== Zinc finger protein ZIC 1 (ZIC1), Homo sapiens ==

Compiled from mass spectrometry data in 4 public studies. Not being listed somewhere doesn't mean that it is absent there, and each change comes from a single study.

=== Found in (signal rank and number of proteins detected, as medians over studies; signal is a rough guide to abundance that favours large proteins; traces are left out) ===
- medulloblastoma  #3200 of 7700 (2 studies, 2700 to 3600)
- medulloblastoma tumor  #3700 of 8300 (1 study)
- cortical organoids  #3300 of 4800 (1 study)
- D283 Med cells  #5100 of 9600 (1 study)